LAC7 Laccase-7, Arabidopsis thaliana

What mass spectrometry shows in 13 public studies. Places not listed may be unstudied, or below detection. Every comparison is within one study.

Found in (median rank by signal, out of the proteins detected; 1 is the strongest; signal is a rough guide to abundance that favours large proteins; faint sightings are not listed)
* root  #440 of 4800 (7 studies, 150 to 890)
* shoot  #1400 of 6000 (3 studies, 340 to 3300)
* seedling  #2400 of 5000 (5 studies, 1500 to 3400)
* whole plant  #3800 of 5500 (2 studies, 3200 to 4400)

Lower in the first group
* roots of 11-day-old Arabidopsis thaliana seedlings; 10 mM KNO3 vs 1 mM KNO3, in Col-0 wild type: 2x (n=4)
* roots of 11-day-old Arabidopsis thaliana seedlings; 10 mM KNO3 vs 1 mM KNO3, in nlp7 mutant: 1.9x (n=4)
* roots of 11-day-old Arabidopsis thaliana seedlings; 10 mM KNO3 vs 1 mM KNO3, in anac mutant: 2x (n=3)